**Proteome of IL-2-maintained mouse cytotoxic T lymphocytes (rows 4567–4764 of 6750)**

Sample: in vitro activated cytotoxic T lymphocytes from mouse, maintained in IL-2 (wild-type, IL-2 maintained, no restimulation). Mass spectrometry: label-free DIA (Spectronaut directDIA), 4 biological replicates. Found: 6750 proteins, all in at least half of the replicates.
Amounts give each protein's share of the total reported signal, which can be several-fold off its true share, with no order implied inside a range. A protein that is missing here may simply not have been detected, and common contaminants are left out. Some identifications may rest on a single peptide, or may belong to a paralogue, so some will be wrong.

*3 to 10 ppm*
Abcb10
Acd
Acp6
Actr8
Adcy7
Ahcyl1
Ak6
Alg9
Alkbh6
Arfgap3
Arhgef11
Ascc1
Atg2b
Atp12a
Baiap2
Batf3
Borcs5
Bphl
Cc2d1a
Ccdc71l
Ccnc
Ccnl2
Cd6
Cdca3
Cdca5
Cep43
Chchd6
Chid1
Cic
Cks2
Cnst
Cpped1
Crcp
Ctbs
Cytip
Dars2
Dcun1d3
Ddx19b
Dnajc5
Dpy30
Dsn1
Dtd2
Dus2
Dus4l
Dusp3
Ecsit
Eef1akmt4-Ece2/Eef1akmt4
Elp5
Engase
Fahd2a
Fbxo30
Fbxo6
Fdft1
Fgd3
Fgl2
Fut8
Glmp
Gng2
Gpn3
Gtf2h1
Hacd2
Hagh
Hps6
Hsf1
Hsh2d
Ier3ip1
Il4r
Impact
Isg15
Kcmf1
Kdsr
Kidins220
Kif14
Kmt2d
Lclat1
Lef1
Lgalsl
Lilrb4a
Llph
Lsm1
Lsm11
Macrod1
Maip1
Man2a2
Map2k7
Map3k21
Map4k4
Marchf5
Med22
Med28
Med8
Mipep
Mis12
Mkrn2
Mospd2
Mrpl20
Mrpl27
Mrpl3
Mrpl42
Mrpl48
Mzb1
N4bp2
Naa11
Naa38
Necap1
Nhlrc3
Nlrc5
Nom1
Nr3c1
Nsmce1
Nudt4
Osbpl2
Otog
Pag1
Pank4
Pea15
Peds1
Phf10
Phf23
Phrf1
Pias4
Plaat3
Pms2
Polr2i
Prkra
Prkrip1
Prmt6
Psmg4
Ptges2
Ptp4a2
Pus3
Pusl1
Pwwp3a
UPF0235 protein C15orf40 homolog (Q9CRC3)
UPF0449 protein C19orf25 homolog (Q9D7E4)
Rabl3
Rad1
Ralbp1
Ralgapb
Rfx7
Rnf7
Rpe
Rxrb
Samd1
Scaf8
Sde2
Sfxn2
Sh3bp2
Shc1
Sla
Slain2
Slc25a19
Snx18
Sp140
Sp2
Spp1
Ssna1
St3gal4
Stam
Sts
Swi5
Syvn1
Taf8
Tapt1
Tarbp2
Tbpl1
Thap11
Thg1l
Tmem256
Tor2a
Tox4
Tp53rkb
Tpm1
Trappc14
Trim12a
Trim14
Trip10
Trip4
Tsen2
Tsen34
Tspan13
Ttc38
Tubb4a
Txn2
Uap1
Ube2r2
Uevld
Uqcr11
Usp38
Uxs1
Vkorc1l1
Vmp1
Vps41
Wbp4
Wdr81
Xxylt1
Zbtb1
Znf592